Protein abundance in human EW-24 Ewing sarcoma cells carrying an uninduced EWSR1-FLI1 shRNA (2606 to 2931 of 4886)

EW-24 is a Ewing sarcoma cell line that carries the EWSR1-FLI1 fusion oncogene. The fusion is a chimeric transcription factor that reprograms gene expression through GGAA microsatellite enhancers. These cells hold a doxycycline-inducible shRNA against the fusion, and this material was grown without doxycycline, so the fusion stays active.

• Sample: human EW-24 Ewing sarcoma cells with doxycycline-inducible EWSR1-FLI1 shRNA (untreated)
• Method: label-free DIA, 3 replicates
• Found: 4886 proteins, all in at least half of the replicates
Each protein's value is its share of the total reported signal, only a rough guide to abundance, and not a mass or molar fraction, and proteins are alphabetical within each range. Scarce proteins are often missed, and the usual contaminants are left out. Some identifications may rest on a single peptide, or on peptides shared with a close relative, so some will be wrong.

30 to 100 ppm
ACOT9 (Acyl-coenzyme A thioesterase 9, mitochondrial) [Q9Y305]; ALG5 (Dolichyl-phosphate beta-glucosyltransferase) [Q9Y673]; ANKRD11 (Ankyrin repeat domain-containing protein 11) [Q6UB99]; AP2S1 (AP-2 complex subunit sigma) [P53680]; ASAH1 (Acid ceramidase) [Q13510]; ATP6V0A1 (V-type proton ATPase 116 kDa subunit a 1) [Q93050]; CCDC124 (Coiled-coil domain-containing protein 124) [Q96CT7]; CERS2 (Ceramide synthase 2) [Q96G23]; COG5 (Conserved oligomeric Golgi complex subunit 5) [Q9UP83]; COPS7A (COP9 signalosome complex subunit 7a) [Q9UBW8]; CTDP1 (RNA polymerase II subunit A C-terminal domain phosphatase) [Q9Y5B0]; DNAJC10 (DnaJ homolog subfamily C member 10) [Q8IXB1]; ERI3 (ERI1 exoribonuclease 3) [O43414]; FAM20B (Glycosaminoglycan xylosylkinase) [O75063]; FERMT2 (Fermitin family homolog 2) [Q96AC1]; FXN (Frataxin, mitochondrial) [Q16595]; GALE (UDP-glucose 4-epimerase) [Q14376]; GSK3B (Glycogen synthase kinase-3 beta) [P49841]; H2AC21 (Histone H2A type 2-B) [Q8IUE6]; HARS2 (Histidine--tRNA ligase, mitochondrial) [P49590]; ICAM1 (Intercellular adhesion molecule 1) [P05362]; IKBKB (Inhibitor of nuclear factor kappa-B kinase subunit beta) [O14920].
ISG15 (Ubiquitin-like protein ISG15) [P05161]; JMJD6 (Bifunctional arginine demethylase and lysyl-hydroxylase JMJD6) [Q6NYC1]; KHDRBS3 (KH domain-containing, RNA-binding, signal transduction-associated protein 3) [O75525]; LMCD1 (LIM and cysteine-rich domains protein 1) [Q9NZU5]; MAP4K2 (Mitogen-activated protein kinase kinase kinase kinase 2) [Q12851]; ME1 (NADP-dependent malic enzyme) [P48163]; METTL1 (tRNA (guanine-N(7)-)-methyltransferase) [Q9UBP6]; MPST (3-mercaptopyruvate sulfurtransferase) [P25325]; MRPL17 (Large ribosomal subunit protein bL17m) [Q9NRX2]; MRPS30 (Large ribosomal subunit protein mL65) [Q9NP92]; MRPS31 (Small ribosomal subunit protein mS31) [Q92665]; MRPS35 (Small ribosomal subunit protein mS35) [P82673]; MRPS5 (Small ribosomal subunit protein uS5m) [P82675]; NDUFB8 (NADH dehydrogenase [ubiquinone] 1 beta subcomplex subunit 8, mitochondrial) [O95169]; NDUFB9 (NADH dehydrogenase [ubiquinone] 1 beta subcomplex subunit 9) [Q9Y6M9]; NEFL (Neurofilament light polypeptide) [P07196]; NOC3L (Nucleolar complex protein 3 homolog) [Q8WTT2]; NPAT (Protein NPAT) [Q14207]; OSTC (Oligosaccharyltransferase complex subunit OSTC) [Q9NRP0]; PCYT1A (Choline-phosphate cytidylyltransferase A) [P49585]; PDXDC1 (Pyridoxal-dependent decarboxylase domain-containing protein 1) [Q6P996]; PEX5 (Peroxisomal targeting signal 1 receptor) [P50542].
POLR3B (DNA-directed RNA polymerase III subunit RPC2) [Q9NW08]; PRIM2 (DNA primase large subunit) [P49643]; RBM22 (Pre-mRNA-splicing factor RBM22) [Q9NW64]; RHOG (Rho-related GTP-binding protein RhoG) [P84095]; RIC1 (Guanine nucleotide exchange factor subunit RIC1) [Q4ADV7]; SCAF11 (Protein SCAF11) [Q99590]; SPAG5 (Sperm-associated antigen 5) [Q96R06]; SPCS3 (Signal peptidase complex subunit 3) [P61009]; SPTBN5 (Spectrin beta chain, non-erythrocytic 5) [Q9NRC6]; STK3 (Serine/threonine-protein kinase 3) [Q13188]; STRN4 (Striatin-4) [Q9NRL3]; TAF5 (Transcription initiation factor TFIID subunit 5) [Q15542]; TBC1D4 (TBC1 domain family member 4) [O60343]; TBC1D5 (TBC1 domain family member 5) [Q92609]; THNSL1 (Threonine synthase-like 1) [Q8IYQ7]; TIMELESS (Protein timeless homolog) [Q9UNS1]; TMEM30A (Cell cycle control protein 50A) [Q9NV96]; TOE1 (Target of EGR1 protein 1) [Q96GM8]; UBE3C (Ubiquitin-protein ligase E3C) [Q15386]; WASL (Actin nucleation-promoting factor WASL) [O00401]; WDR44 (WD repeat-containing protein 44) [Q5JSH3]; ZCCHC3 (Zinc finger CCHC domain-containing protein 3) [Q9NUD5].

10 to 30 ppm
AAR2 (Protein AAR2 homolog) [Q9Y312]; ABAT (4-aminobutyrate aminotransferase, mitochondrial) [P80404]; ACSL4 (Long-chain-fatty-acid--CoA ligase 4) [O60488]; ADA (Adenosine deaminase) [P00813]; ADAM10 (Disintegrin and metalloproteinase domain-containing protein 10) [O14672]; ADAMTS4 (A disintegrin and metalloproteinase with thrombospondin motifs 4) [O75173]; ALDH1B1 (Aldehyde dehydrogenase X, mitochondrial) [P30837]; ALG1 (Chitobiosyldiphosphodolichol beta-mannosyltransferase) [Q9BT22]; ANKRD17 (Ankyrin repeat domain-containing protein 17) [O75179]; ANLN (Anillin) [Q9NQW6]; ANTXR1 (Anthrax toxin receptor 1) [Q9H6X2]; ARF1 (ADP-ribosylation factor 1) [P84077].
ARL6IP1 (ADP-ribosylation factor-like protein 6-interacting protein 1) [Q15041]; ARL6IP4 (ADP-ribosylation factor-like protein 6-interacting protein 4) [Q66PJ3]; ARMC6 (Armadillo repeat-containing protein 6) [Q6NXE6]; ARMC8 (Armadillo repeat-containing protein 8) [Q8IUR7]; ARMCX3 (Armadillo repeat-containing X-linked protein 3) [Q9UH62]; ASF1A (Histone chaperone ASF1A) [Q9Y294]; ATG4B (Cysteine protease ATG4B) [Q9Y4P1]; ATL2 (Atlastin-2) [Q8NHH9]; ATP2C1 (Calcium-transporting ATPase type 2C member 1) [P98194]; ATP6V1D (V-type proton ATPase subunit D) [Q9Y5K8]; B2M (Beta-2-microglobulin) [P61769]; BANF1 (Barrier-to-autointegration factor) [O75531].
BDH1 (D-beta-hydroxybutyrate dehydrogenase, mitochondrial) [Q02338]; BPTF (Nucleosome-remodeling factor subunit BPTF) [Q12830]; C11orf54 (Ester hydrolase C11orf54) [Q9H0W9]; C5orf22 (UPF0489 protein C5orf22) [Q49AR2]; C8orf33 (UPF0488 protein C8orf33) [Q9H7E9]; CASP3 (Caspase-3) [P42574]; CCDC43 (Coiled-coil domain-containing protein 43) [Q96MW1]; CCDC80 (Coiled-coil domain-containing protein 80) [Q76M96]; CCND1 (G1/S-specific cyclin-D1) [P24385]; CCNY (Cyclin-Y) [Q8ND76]; CDC42BPB (Serine/threonine-protein kinase MRCK beta) [Q9Y5S2]; CDKN2AIP (CDKN2A-interacting protein) [Q9NXV6].
CEP170B (Centrosomal protein of 170 kDa protein B) [Q9Y4F5]; CEP250 (Centrosome-associated protein CEP250) [Q9BV73]; CEP290 (Centrosomal protein of 290 kDa) [O15078]; CEP350 (Centrosome-associated protein 350) [Q5VT06]; CFAP20 (Cilia- and flagella-associated protein 20) [Q9Y6A4]; CFL2 (Cofilin-2) [Q9Y281]; CHD8 (Chromodomain-helicase-DNA-binding protein 8) [Q9HCK8]; CHMP2A (Charged multivesicular body protein 2a) [O43633]; CHMP7 (Charged multivesicular body protein 7) [Q8WUX9]; CISD2 (CDGSH iron-sulfur domain-containing protein 2) [Q8N5K1]; CLNS1A (Methylosome subunit pICln) [P54105]; CLTCL1 (Clathrin heavy chain 2) [P53675].
CNOT10 (CCR4-NOT transcription complex subunit 10) [Q9H9A5]; COIL (Coilin) [P38432]; CRLF3 (Cytokine receptor-like factor 3) [Q8IUI8]; CRYZL1 (Quinone oxidoreductase-like protein 1) [O95825]; CSTF2T (Cleavage stimulation factor subunit 2 tau variant) [Q9H0L4]; CTDSPL2 (CTD small phosphatase-like protein 2) [Q05D32]; CUSTOS (Protein CUSTOS) [Q96C57]; CWC25 (Pre-mRNA-splicing factor CWC25 homolog) [Q9NXE8]; DCAF1 (DDB1- and CUL4-associated factor 1) [Q9Y4B6]; DCAF7 (DDB1- and CUL4-associated factor 7) [P61962]; DCAF8 (DDB1- and CUL4-associated factor 8) [Q5TAQ9]; DCTN3 (Dynactin subunit 3) [O75935].
DDX10 (Probable ATP-dependent RNA helicase DDX10) [Q13206]; DDX28 (Probable ATP-dependent RNA helicase DDX28) [Q9NUL7]; DDX52 (Probable ATP-dependent RNA helicase DDX52) [Q9Y2R4]; DHPS (Deoxyhypusine synthase) [P49366]; DIMT1 (Dimethyladenosine transferase) [Q9UNQ2]; ECI2 (Enoyl-CoA delta isomerase 2) [O75521]; EFHD2 (EF-hand domain-containing protein D2) [Q96C19]; EFL1 (Elongation factor-like GTPase 1) [Q7Z2Z2]; ELOA (Elongin-A) [Q14241]; ELOB (Elongin-B) [Q15370]; EPPK1 (Epiplakin) [P58107]; ERBIN (Erbin) [Q96RT1].
ERI1 (3'-5' exoribonuclease 1) [Q8IV48]; ERLIN1 (Erlin-1) [O75477]; ERMP1 (Endoplasmic reticulum metallopeptidase 1) [Q7Z2K6]; ESCO1 (N-acetyltransferase ESCO1) [Q5FWF5]; ESYT2 (Extended synaptotagmin-2) [A0FGR8]; EXOC2 (Exocyst complex component 2) [Q96KP1]; EXOC8 (Exocyst complex component 8) [Q8IYI6]; EXOSC1 (Exosome complex component CSL4) [Q9Y3B2]; FAM114A2 (Protein FAM114A2) [Q9NRY5]; FAM162A (Protein FAM162A) [Q96A26]; FBN2 (Fibrillin-2) [P35556]; FIS1 (Mitochondrial fission 1 protein) [Q9Y3D6].
FN3KRP (Ketosamine-3-kinase) [Q9HA64]; FRG1 (Protein FRG1) [Q14331]; GALNT1 (Polypeptide N-acetylgalactosaminyltransferase 1) [Q10472]; GCC2 (GRIP and coiled-coil domain-containing protein 2) [Q8IWJ2]; GCFC2 (Intron Large complex component GCFC2) [P16383]; GCLC (Glutamate--cysteine ligase catalytic subunit) [P48506]; GPAA1 (GPI-anchor transamidase component GPAA1) [O43292]; GPKOW (G-patch domain and KOW motifs-containing protein) [Q92917]; GRK2 (Beta-adrenergic receptor kinase 1) [P25098]; GSPT2 (Eukaryotic peptide chain release factor GTP-binding subunit ERF3B) [Q8IYD1]; GTF3C5 (General transcription factor 3C polypeptide 5) [Q9Y5Q8]; HIP1 (Huntingtin-interacting protein 1) [O00291].
HSD17B7 (3-keto-steroid reductase/17-beta-hydroxysteroid dehydrogenase 7) [P56937]; HSDL1 (Inactive hydroxysteroid dehydrogenase-like protein 1) [Q3SXM5]; IER3IP1 (Immediate early response 3-interacting protein 1) [Q9Y5U9]; IFT88 (Intraflagellar transport protein 88 homolog) [Q13099]; IGFBP2 (Insulin-like growth factor-binding protein 2) [P18065]; INTS13 (Integrator complex subunit 13) [Q9NVM9]; INTS7 (Integrator complex subunit 7) [Q9NVH2]; IPO13 (Importin-13) [O94829]; IRF2BP1 (Interferon regulatory factor 2-binding protein 1) [Q8IU81]; IRF2BPL (Probable E3 ubiquitin-protein ligase IRF2BPL) [Q9H1B7]; IRGQ (Immunity-related GTPase family Q protein) [Q8WZA9]; ITK (Tyrosine-protein kinase ITK/TSK) [Q08881].
IWS1 (Protein IWS1 homolog) [Q96ST2]; JPT2 (Jupiter microtubule associated homolog 2) [Q9H910]; KDM3B (Lysine-specific demethylase 3B) [Q7LBC6]; KIF14 (Kinesin-like protein KIF14) [Q15058]; KIFBP (KIF-binding protein) [Q96EK5]; KLC2 (Kinesin light chain 2) [Q9H0B6]; KMT2A (Histone-lysine N-methyltransferase 2A) [Q03164]; KMT2C (Histone-lysine N-methyltransferase 2C) [Q8NEZ4]; KNTC1 (Kinetochore-associated protein 1) [P50748]; LARS2 (Leucine--tRNA ligase, mitochondrial) [Q15031]; LCMT1 (Leucine carboxyl methyltransferase 1) [Q9UIC8]; LEMD2 (LEM domain-containing protein 2) [Q8NC56].
LIG3 (DNA ligase 3) [P49916]; LONP2 (Lon protease homolog 2, peroxisomal) [Q86WA8]; LRATD2 (Protein LRATD2) [Q96KN1]; LYRM7 (Complex III assembly factor LYRM7) [Q5U5X0]; MAN1A2 (Mannosyl-oligosaccharide 1,2-alpha-mannosidase IB) [O60476]; MAP2K6 (Dual specificity mitogen-activated protein kinase kinase 6) [P52564]; MAPRE2 (Microtubule-associated protein RP/EB family member 2) [Q15555]; MCCC2 (Methylcrotonoyl-CoA carboxylase beta chain, mitochondrial) [Q9HCC0]; MED23 (Mediator of RNA polymerase II transcription subunit 23) [Q9ULK4]; METTL16 (RNA N(6)-adenosine-methyltransferase METTL16) [Q86W50]; MGA (MAX gene-associated protein) [Q8IWI9]; MIA2 (Melanoma inhibitory activity protein 2) [Q96PC5].
MORF4L1 (Mortality factor 4-like protein 1) [Q9UBU8]; MRPL28 (Large ribosomal subunit protein bL28m) [Q13084]; MRPL41 (Large ribosomal subunit protein mL41) [Q8IXM3]; MRPL49 (Large ribosomal subunit protein mL49) [Q13405]; MRPS11 (Small ribosomal subunit protein uS11m) [P82912]; MRPS16 (Small ribosomal subunit protein bS16m) [Q9Y3D3]; MT-ATP6 (ATP synthase F(0) complex subunit a) [P00846]; MVK (Mevalonate kinase) [Q03426]; MYL1 (Myosin light chain 1/3, skeletal muscle isoform) [P05976]; MYO18A (Unconventional myosin-XVIIIa) [Q92614]; MYO5A (Unconventional myosin-Va) [Q9Y4I1]; NBN (Nibrin) [O60934].
NCAPG2 (Condensin-2 complex subunit G2) [Q86XI2]; NCDN (Neurochondrin) [Q9UBB6]; NDUFA7 (NADH dehydrogenase [ubiquinone] 1 alpha subcomplex subunit 7) [O95182]; NDUFA8 (NADH dehydrogenase [ubiquinone] 1 alpha subcomplex subunit 8) [P51970]; NEDD1 (Protein NEDD1) [Q8NHV4]; NGDN (Neuroguidin) [Q8NEJ9]; NHLRC2 (NHL repeat-containing protein 2) [Q8NBF2]; NMD3 (60S ribosomal export protein NMD3) [Q96D46]; NOL10 (Nucleolar protein 10) [Q9BSC4]; NSMCE3 (Non-structural maintenance of chromosomes element 3 homolog) [Q96MG7]; NUDT9 (ADP-ribose pyrophosphatase, mitochondrial) [Q9BW91]; NUTF2 (Nuclear transport factor 2) [P61970].
OCIAD2 (OCIA domain-containing protein 2) [Q56VL3]; OTULIN (Ubiquitin thioesterase otulin) [Q96BN8]; PAWR (PRKC apoptosis WT1 regulator protein) [Q96IZ0]; PAXBP1 (PAX3- and PAX7-binding protein 1) [Q9Y5B6]; PCCA (Propionyl-CoA carboxylase alpha chain, mitochondrial) [P05165]; PCNP (PEST proteolytic signal-containing nuclear protein) [Q8WW12]; PDPR (Pyruvate dehydrogenase phosphatase regulatory subunit, mitochondrial) [Q8NCN5]; PHF14 (PHD finger protein 14) [O94880]; PIGK (GPI-anchor transamidase) [Q92643]; PIGU (GPI-anchor transamidase component PIGU) [Q9H490]; PIH1D1 (PIH1 domain-containing protein 1) [Q9NWS0]; PIK3C2A (Phosphatidylinositol 4-phosphate 3-kinase C2 domain-containing subunit alpha) [O00443].
PIK3R1 (Phosphatidylinositol 3-kinase regulatory subunit alpha) [P27986]; PLS1 (Plastin-1) [Q14651]; POGLUT3 (Protein O-glucosyltransferase 3) [Q7Z4H8]; POLB (DNA polymerase beta) [P06746]; POLE (DNA polymerase epsilon catalytic subunit A) [Q07864]; POLE3 (DNA polymerase epsilon subunit 3) [Q9NRF9]; POLR1G (DNA-directed RNA polymerase I subunit RPA34) [O15446]; POLR3A (DNA-directed RNA polymerase III subunit RPC1) [O14802]; PON2 (Serum paraoxonase/arylesterase 2) [Q15165]; POU3F2 (POU domain, class 3, transcription factor 2) [P20265]; PPL (Periplakin) [O60437]; PPP1R14B (Protein phosphatase 1 regulatory subunit 14B) [Q96C90].
PPP3CA (Protein phosphatase 3 catalytic subunit alpha) [Q08209]; PRKAR1B (cAMP-dependent protein kinase type I-beta regulatory subunit) [P31321]; PRUNE1 (Exopolyphosphatase PRUNE1) [Q86TP1]; PRXL2A (Peroxiredoxin-like 2A) [Q9BRX8]; PSMD9 (26S proteasome non-ATPase regulatory subunit 9) [O00233]; PSMG2 (Proteasome assembly chaperone 2) [Q969U7]; PTGFRN (Prostaglandin F2 receptor negative regulator) [Q9P2B2]; RAB11B (Ras-related protein Rab-11B) [Q15907]; RB1 (Retinoblastoma-associated protein) [P06400]; RBM42 (RNA-binding protein 42) [Q9BTD8]; RBM5 (RNA-binding protein 5) [P52756]; REEP5 (Receptor expression-enhancing protein 5) [Q00765].
REPS1 (RalBP1-associated Eps domain-containing protein 1) [Q96D71]; RIMOC1 (RAB7A-interacting MON1-CCZ1 complex subunit 1) [A6NDU8]; RLIG1 (RNA ligase 1) [Q8N999]; RNF114 (E3 ubiquitin-protein ligase RNF114) [Q9Y508]; RPS29 (Small ribosomal subunit protein uS14) [P62273]; RRP9 (U3 small nucleolar RNA-interacting protein 2) [O43818]; RUFY1 (RUN and FYVE domain-containing protein 1) [Q96T51]; S100A9 (Protein S100-A9) [P06702]; SACM1L (Phosphatidylinositol-3-phosphatase SAC1) [Q9NTJ5]; SAMHD1 (Deoxynucleoside triphosphate triphosphohydrolase SAMHD1) [Q9Y3Z3]; SAR1B (Small COPII coat GTPase SAR1B) [Q9Y6B6]; SBF1 (Myotubularin-related protein 5) [O95248].
SEPTIN5 (Septin-5) [Q99719]; SERPINE1 (Plasminogen activator inhibitor 1) [P05121]; SHOC2 (Leucine-rich repeat protein SHOC-2) [Q9UQ13]; SLC25A12 (Electrogenic aspartate/glutamate antiporter SLC25A12, mitochondrial) [O75746]; SLC25A22 (Mitochondrial glutamate carrier 1) [Q9H936]; SLC7A11 (Cystine/glutamate transporter) [Q9UPY5]; SLTM (SAFB-like transcription modulator) [Q9NWH9]; SMG8 (Nonsense-mediated mRNA decay factor SMG8) [Q8ND04]; SMN1 (Survival motor neuron protein) [Q16637]; SMNDC1 (Survival of motor neuron-related-splicing factor 30) [O75940]; SNRPC (U1 small nuclear ribonucleoprotein C) [P09234]; SORT1 (Sortilin) [Q99523].
SPATS2 (Spermatogenesis-associated serine-rich protein 2) [Q86XZ4]; SPCS1 (Signal peptidase complex subunit 1) [Q9Y6A9]; SRC (Proto-oncogene tyrosine-protein kinase Src) [P12931]; SRPK1 (SRSF protein kinase 1) [Q96SB4]; SSU72 (RNA polymerase II subunit A C-terminal domain phosphatase SSU72) [Q9NP77]; STAT2 (Signal transducer and activator of transcription 2) [P52630]; STK38L (Serine/threonine-protein kinase 38-like) [Q9Y2H1]; STRIP1 (Striatin-interacting protein 1) [Q5VSL9]; STRN (Striatin) [O43815]; STUB1 (E3 ubiquitin-protein ligase CHIP) [Q9UNE7]; STX16 (Syntaxin-16) [O14662]; STXBP2 (Syntaxin-binding protein 2) [Q15833].
STXBP3 (Syntaxin-binding protein 3) [O00186]; SUN2 (SUN domain-containing protein 2) [Q9UH99]; SYNGR2 (Synaptogyrin-2) [O43760]; TAF1 (Transcription initiation factor TFIID subunit 1) [P21675]; TFB2M (Dimethyladenosine transferase 2, mitochondrial) [Q9H5Q4]; THOC3 (THO complex subunit 3) [Q96J01]; THOC7 (THO complex subunit 7) [Q6I9Y2]; TIGAR (Fructose-2,6-bisphosphatase TIGAR) [Q9NQ88]; TMCO1 (Calcium load-activated calcium channel) [Q9UM00]; TMED7 (Transmembrane emp24 domain-containing protein 7) [Q9Y3B3]; TMEM87A (Transmembrane protein 87A) [Q8NBN3]; TOMM5 (Mitochondrial import receptor subunit TOM5 homolog) [Q8N4H5].
TSPYL5 (Testis-specific Y-encoded-like protein 5) [Q86VY4]; TTI1 (TELO2-interacting protein 1 homolog) [O43156]; TXNDC12 (Thioredoxin domain-containing protein 12) [O95881]; UBE2E1 (Ubiquitin-conjugating enzyme E2 E1) [P51965]; UBE2S (Ubiquitin-conjugating enzyme E2 S) [Q16763]; UNC119B (Protein unc-119 homolog B) [A6NIH7]; UQCRQ (Cytochrome b-c1 complex subunit 8) [O14949]; UTP15 (U3 small nucleolar RNA-associated protein 15 homolog) [Q8TED0]; UTP18 (U3 small nucleolar RNA-associated protein 18 homolog) [Q9Y5J1]; UTP6 (U3 small nucleolar RNA-associated protein 6 homolog) [Q9NYH9]; VMP1 (Vacuole membrane protein 1) [Q96GC9]; VPS33A (Vacuolar protein sorting-associated protein 33A) [Q96AX1].
VPS51 (Vacuolar protein sorting-associated protein 51 homolog) [Q9UID3]; WASF1 (Actin-binding protein WASF1) [Q92558]; WDR11 (WD repeat-containing protein 11) [Q9BZH6]; WDR45 (WD repeat domain phosphoinositide-interacting protein 4) [Q9Y484]; WIPF2 (WAS/WASL-interacting protein family member 2) [Q8TF74]; YTHDF3 (YTH domain-containing family protein 3) [Q7Z739]; ZBTB11 (Zinc finger and BTB domain-containing protein 11) [O95625]; ZMYM4 (Zinc finger MYM-type protein 4) [Q5VZL5].